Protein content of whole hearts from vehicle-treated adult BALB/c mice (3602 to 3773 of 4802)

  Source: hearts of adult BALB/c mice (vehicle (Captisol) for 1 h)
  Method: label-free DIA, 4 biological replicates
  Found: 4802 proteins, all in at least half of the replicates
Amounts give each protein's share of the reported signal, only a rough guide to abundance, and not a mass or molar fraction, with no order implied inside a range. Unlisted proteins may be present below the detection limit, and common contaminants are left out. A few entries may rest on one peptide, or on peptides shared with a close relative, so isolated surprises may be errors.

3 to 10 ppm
Bile salt export pump (Abcb11) [Q9QY30]; BRISC complex subunit Abraxas 2 (Abraxas2) [Q3TCJ1]; Ankyrin repeat and BTB/POZ domain-containing protein 2 (Abtb2) [Q7TQI7]; A-kinase anchor protein inhibitor 1 (Akain1) [G3UWD5]; Aldose reductase-related protein 2 (Akr1b8) [P45377]; RAC-alpha serine/threonine-protein kinase (Akt1) [P31750]; Aldehyde dehydrogenase, dimeric NADP-preferring (Aldh3a1) [P47739]; Alpha-protein kinase 2 (Alpk2) [Q91ZB0]; Alpha-protein kinase 3 (Alpk3) [Q924C5]; tRNA endonuclease ANKZF1 (Ankzf1) [Q80UU1]; AP complex subunit sigma (Ap1s2) [Q8BW87]; Armadillo repeat-containing protein 8 (Armc8) [Q9DBR3]; Arpin (Arpin) [Q9D0A3]; Tether containing UBX domain for GLUT4 (Aspscr1) [Q8VBT9]; Cysteine protease ATG4B (Atg4b) [Q8BGE6]; Fv1 gammaretrovirus restriction factor (B9VU57); BRISC and BRCA1-A complex member 1 (Babam1) [Q3UI43]; Biogenesis of lysosome-related organelles complex 1 subunit 5 (Bloc1s5) [Q8R015].
Carbonic anhydrase 4 (Ca4) [Q64444]; Calcitonin gene-related peptide type 1 receptor (Calcrl) [Q9R1W5]; CD151 antigen (Cd151) [O35566]; Cell division cycle protein 16 homolog (Cdc16) [Q8R349]; CDK5 regulatory subunit-associated protein 3 (Cdk5rap3) [Q99LM2]; Biliary glycoprotein (Ceacam1) [Q61351]; Centrosomal protein of 135 kDa (Cep135) [Q6P5D4]; Ceramide transfer protein (Cert1) [Q9EQG9]; Complement factor I (Cfi) [Q61129]; Creatine kinase U-type, mitochondrial (Ckmt1) [P30275]; Tetranectin (Clec3b) [P43025]; Methylosome subunit pICln (Clns1a) [Q923F1]; CKLF-like MARVEL transmembrane domain-containing protein 6 (Cmtm6) [Q9CZ69]; Bifunctional coenzyme A synthase (Coasy) [Q9DBL7]; Cordon-bleu protein-like 1 (Cobll1) [Q3UMF0]; Atrial natriuretic peptide-converting enzyme (Corin) [Q9Z319]; Carboxypeptidase E (Cpe) [Q00493]; Cleavage and polyadenylation specificity factor subunit 3 (Cpsf3) [Q9QXK7].
Cyclic AMP-responsive element-binding protein 1 (Creb1) [Q01147]; L-xylulose reductase (Dcxr) [Q91X52]; Aromatic-L-amino-acid decarboxylase (Ddc) [O88533]; DENN domain-containing protein 10 (Dennd10) [Q9D8N2]; Disks large-associated protein 4 (Dlgap4) [B1AZP2]; Dematin (Dmtn) [Q9WV69]; Protein Dr1 (Dr1) [Q91WV0]; D-aminoacyl-tRNA deacylase 2 (Dtd2) [Q8BHA3]; E9QNP0; Emerin (Emd) [O08579]; Echinoderm microtubule-associated protein-like 3 (Eml3) [Q8VC03]; Laforin (Epm2a) [Q9WUA5]; Epidermal growth factor receptor kinase substrate 8 (Eps8) [Q08509]; Fibulin-1 (Fbln1) [Q08879]; Bis(5'-adenosyl)-triphosphatase (Fhit) [O89106]; Peptidyl-prolyl cis-trans isomerase FKBP5 (Fkbp5) [Q64378]; Peptidyl-prolyl cis-trans isomerase FKBP7 (Fkbp7) [O54998]; Flavin-containing monooxygenase 5 (Fmo5) [P97872].
Glutamate--cysteine ligase catalytic subunit (Gclc) [P97494]; ADP-ribosylation factor-binding protein GGA2 (Gga2) [Q6P5E6]; ARF GTPase-activating protein GIT2 (Git2) [Q9JLQ2]; Guanine nucleotide-binding protein G(i) subunit alpha-3 (Gnai3) [Q9DC51]; Golgi SNAP receptor complex member 1 (Gosr1) [O88630]; Guanylate cyclase soluble subunit alpha-1 (Gucy1a1) [Q9ERL9]; HEAT repeat-containing protein 3 (Heatr3) [Q8BQM4]; Isoamyl acetate-hydrolyzing esterase 1 homolog (Iah1) [Q9DB29]; Inter-alpha-trypsin inhibitor heavy chain H5 (Itih5) [Q8BJD1]; Inositol 1,4,5-trisphosphate-gated calcium channel ITPR1 (Itpr1) [P11881]; Junctional adhesion molecule B (Jam2) [Q9JI59]; Kalirin (Kalrn) [A2CG49]; Inward rectifier potassium channel 2 (Kcnj2) [P35561]; Plasma kallikrein (Klkb1) [P26262]; Importin subunit alpha-1 (Kpna2) [P52293]; Importin subunit alpha-7 (Kpna6) [O35345]; La-related protein 7 (Larp7) [Q05CL8]; Legumain (Lgmn) [O89017].
LIX1-like protein (Lix1l) [Q8BQ89]; Lon protease homolog 2, peroxisomal (Lonp2) [Q9DBN5]; Luc7-like protein 3 (Luc7l3) [Q5SUF2]; Tyrosine-protein kinase Lyn (Lyn) [P25911]; Lysozyme C-2 (Lyz2) [P08905]; Mitotic spindle assembly checkpoint protein MAD1 (Mad1l1) [Q9WTX8]; Myristoylated alanine-rich C-kinase substrate (Marcks) [P26645]; Acyl-coenzyme A thioesterase MBLAC2 (Mblac2) [Q8BL86]; Membrane-bound acylglycerophosphatidylinositol O-acyltransferase MBOAT7 (Mboat7) [Q8CHK3]; Mid1-interacting protein 1 (Mid1ip1) [Q9CQ20]; Mitochondrial dynamics protein MID49 (Mief2) [Q5NCS9]; ER membrane protein complex subunit 5 (Mmgt1) [Q8K273]; Maestro heat-like repeat-containing protein family member 1 (Mroh1) [E0CZ22]; Large ribosomal subunit protein mL53 (Mrpl53) [Q9D1H8]; Large ribosomal subunit protein mL54 (Mrpl54) [Q9CPW3]; Metastasis-associated protein MTA2 (Mta2) [Q9R190]; Peptide chain release factor 1-like, mitochondrial (Mtrf1l) [Q8BJU9]; Nectin-2 (Nectin2) [P32507].
Neuralized E3 ubiquitin protein ligase 2 (Neurl2) [A2A5J5]; Nuclear factor NF-kappa-B p100 subunit (Nfkb2) [Q9WTK5]; Neutrophilic granule protein (Ngp) [O08692]; Nucleolar protein 56 (Nop56) [Q9D6Z1]; NPC intracellular cholesterol transporter 1 (Npc1) [O35604]; Nucleoplasmin-3 (Npm3) [Q9CPP0]; 5'-nucleotidase (Nt5e) [Q61503]; Cancer-related nucleoside-triphosphatase homolog (Ntpcr) [Q9CQA9]; Nuclear RNA export factor 1 (Nxf1) [Q99JX7]; Oxysterol-binding protein-related protein 11 (Osbpl11) [Q8CI95]; OTU domain-containing protein 4 (Otud4) [B2RRE7]; Polyadenylate-binding protein-interacting protein 1 (Paip1) [F6Y616]; Protein mono-ADP-ribosyltransferase PARP3 (Parp3) [Q3ULW8]; Protocadherin 7 (Pcdh7) [A0A0A6YY83]; Peroxisomal membrane protein PEX14 (Pex14) [Q9R0A0]; Peroxisomal biogenesis factor 3 (Pex3) [Q9QXY9]; Phosphopentomutase (Pgm2) [Q7TSV4]; Peptidase inhibitor 16 (Pi16) [Q9ET66].
Phosphatidylinositol 5-phosphate 4-kinase type-2 beta (Pip4k2b) [Q80XI4]; cAMP-dependent protein kinase inhibitor alpha (Pkia) [P63248]; Serine/threonine-protein phosphatase 2A catalytic subunit beta isoform (Ppp2cb) [P62715]; Paraspeckle component 1 (Pspc1) [Q8R326]; Prostaglandin reductase 1 (Ptgr1) [Q4FJY5]; Protein tyrosine phosphatase type IVA 2 (Ptp4a2) [O70274]; Tyrosine-protein phosphatase non-receptor type substrate 1 (Ptpns1) [Q2M4I8]; Rab3 GTPase-activating protein catalytic subunit (Rab3gap1) [Q80UJ7]; Geranylgeranyl transferase type-2 subunit beta (Rabggtb) [P53612]; Rab-like protein 6 (Rabl6) [Q5U3K5]; mRNA export factor (Rae1) [Q8C570]; Ras-related protein Rap-2a (Rap2a) [Q80ZJ1]; Retinoid-binding protein 7 (Rbp7) [Q9EPC5]; Rho-related GTP-binding protein RhoB (Rhob) [P62746]; Ribosome production factor 2 homolog (Rpf2) [Q9JJ80]; Large ribosomal subunit protein eL43 (Rpl37a) [P61514]; Protein S100-A11 (S100a11) [P50543]; SUMO-activating enzyme subunit 1 (Sae1) [Q9R1T2].
Protein transport protein Sec23B (Sec23b) [Q9D662]; Selenoprotein F (Selenof) [Q9ERR7]; Septin-2 (Septin2) [P42208]; Protein Z-dependent protease inhibitor (Serpina10) [Q8R121]; Serine protease inhibitor A3M (Serpina3m) [Q03734]; Splicing factor 3B subunit 4 (Sf3b4) [Q8QZY9]; Nucleotide exchange factor SIL1 (Sil1) [Q9EPK6]; Superkiller complex protein 3 (Skic3) [F8VPK0]; Sodium/nucleoside cotransporter 2 (Slc28a2) [O88627]; Sodium-coupled neutral amino acid transporter 3 (Slc38a3) [Q9DCP2]; Sodium/hydrogen exchanger 1 (Slc9a1) [Q61165]; Sorting nexin-18 (Snx18) [Q91ZR2]; Spectrin alpha chain, erythrocytic 1 (Spta1) [P08032]; Signal recognition particle 9 kDa protein (Srp9) [P49962]; FACT complex subunit SSRP1 (Ssrp1) [Q08943]; Serine/threonine-protein kinase 38-like (Stk38l) [Q7TSE6]; Tyrosine-protein kinase SYK (Syk) [P48025]; Tubulin-specific chaperone E (Tbce) [Q8CIV8].
Thyroid hormone receptor-associated protein 3 (Thrap3) [Q569Z6]; Bax inhibitor 1 (Tmbim6) [Q9D2C7]; Transmembrane protein 230 (Tmem230) [Q8CIB6]; Novel acetylcholine receptor chaperone (Tmem35a) [Q9D328]; TSC22 domain family protein 1 (Tsc22d1) [Q3UXU0]; TSC22 domain family protein 4 (Tsc22d4) [Q9EQN3]; Translin (Tsn) [Q62348]; Twisted gastrulation protein homolog 1 (Twsg1) [Q9EP52]; Ubiquilin-1 (Ubqln1) [Q3T992]; Uridine-cytidine kinase-like 1 (Uckl1) [Q91YL3]; Uridine 5'-monophosphate synthase (Umps) [P13439]; Uroporphyrinogen-III synthase (Uros) [P51163]; Vesicle transport protein USE1 (Use1) [Q9CQ56]; Ubiquitin carboxyl-terminal hydrolase 10 (Usp10) [P52479]; Ubiquitin carboxyl-terminal hydrolase 16 (Usp16) [Q99LG0]; Ubiquitin carboxyl-terminal hydrolase 19 (Usp19) [A0A0A6YWX1]; Versican core protein (Vcan) [Q62059]; WASH complex subunit 2 (Washc2) [Q6PGL7].
WASH complex subunit 4 (Washc4) [Q3UMB9]; WD repeat domain phosphoinositide-interacting protein 3 (Wdr45b) [Q9CR39]; WD repeat, SAM and U-box domain-containing protein 1 (Wdsub1) [Q9D0I6]; Protein WWC2 (Wwc2) [Q6NXJ0]; Xaa-Pro aminopeptidase 3 (Xpnpep3) [B7ZMP1]; Transcriptional coactivator YAP1 (Yap1) [P46938]; YTH domain-containing family protein 3 (Ythdf3) [Q8BYK6]; Zinc finger CCCH domain-containing protein 4 (Zc3h4) [Q6ZPZ3]; BUB3-interacting and GLEBS motif-containing protein ZNF207 (Znf207) [Q9JMD0]; Zinc finger Ran-binding domain-containing protein 2 (Zranb2) [Q9R020].